## Transcriptional regulator, LacI family (ZMO1283), Zymomonas mobilis

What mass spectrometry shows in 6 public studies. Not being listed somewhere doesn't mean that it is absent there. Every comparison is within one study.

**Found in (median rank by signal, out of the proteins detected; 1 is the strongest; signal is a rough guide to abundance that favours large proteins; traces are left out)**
* cultured cells | rank 610 of 1500 (6 studies, 480 to 810)

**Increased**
* 0.6 M ethanol vs untreated minimal medium, in Zymomonas mobilis ZM4 cultures grown anaerobically: 1.6× (n=3)
* 0.8 M ethanol vs untreated minimal medium, in Zymomonas mobilis ZM4 cultures grown anaerobically: 1.7× (n=3)

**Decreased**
* cellobiose-adapted growth vs glucose growth, in cell pellets of Zymomonas mobilis ZM4 expressing Caulobacter crescentus glycosyl hydrolase GH3: 3.1× (n=3)
* sucrose-adapted growth vs glucose growth, in cell pellets of Zymomonas mobilis ZM4 expressing Caulobacter crescentus glycosyl hydrolase GH3: 1.9× (n=3)
* aerobic vs anaerobic growth, rich medium, growth phase, in Zymomonas mobilis ZM4 cells grown in rich medium with glucose: 1.6× (n=3)
* 0.1 M isobutanol vs untreated minimal medium, in Zymomonas mobilis ZM4 cultures grown anaerobically: 1.6× (n=4)
* 0.15 M isobutanol vs untreated minimal medium, in Zymomonas mobilis ZM4 cultures grown anaerobically: 2.4× (n=4)